Title: Macaca mulatta NCEH1 (Neutral cholesterol ester hydrolase 1) [F6PMM4]

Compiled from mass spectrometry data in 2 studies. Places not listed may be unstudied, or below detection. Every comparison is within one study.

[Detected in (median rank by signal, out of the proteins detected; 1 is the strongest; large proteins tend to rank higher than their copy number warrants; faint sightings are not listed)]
heart — rank 610 of 3300 (1 study)
supramarginal gyrus — rank 860 of 6200 (1 study)
superior temporal gyrus — rank 880 of 6000 (1 study)
frontal pole — rank 930 of 6000 (1 study)
hippocampus — rank 1000 of 5800 (1 study)
hypothalamus — rank 1500 of 6100 (1 study)
primary visual cortex — rank 710 of 1200 (1 study)
entorhinal cortex — rank 810 of 1300 (1 study)
spleen — rank 2200 of 6400 (1 study)
pituitary gland — rank 2700 of 7200 (1 study)
stomach — rank 2700 of 6600 (1 study)
thymus — rank 3000 of 6800 (1 study)
ovary — rank 2700 of 4400 (1 study)
adrenal gland — rank 3900 of 7100 (1 study)
lung — rank 3700 of 6200 (1 study)
duodenum — rank 3700 of 5900 (1 study)
ileocecum — rank 3700 of 5300 (1 study)

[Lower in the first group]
ovary of female rhesus macaques | elderly (23-27 years) vs juvenile (3 years) | quantified only in juvenile (n=4)